Sus scrofa ACOX2 (Acyl-coenzyme A oxidase) [F1SGH9]

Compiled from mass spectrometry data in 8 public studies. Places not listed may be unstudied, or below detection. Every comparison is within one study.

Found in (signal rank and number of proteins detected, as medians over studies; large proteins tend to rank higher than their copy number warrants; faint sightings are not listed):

* liver; no. 590 of 3700 (2 studies, 290 to 880)
* anterior pituitary cells; no. 970 of 6400 (1 study)
* kidney; no. 720 of 3300 (1 study)
* pancreatic ductal organoids; no. 3200 of 8300 (1 study)
* right ventricle; no. 2500 of 5000 (1 study)
* left ventricle; no. 2500 of 5000 (1 study)
* left atrium; no. 2700 of 5200 (1 study)
* right atrium; no. 2700 of 5200 (1 study)

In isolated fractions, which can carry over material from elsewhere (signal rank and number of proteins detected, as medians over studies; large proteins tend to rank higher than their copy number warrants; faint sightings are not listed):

* liver, microsomes; no. 210 of 1600 (1 study)
* liver, cytosol; no. 320 of 1300 (1 study)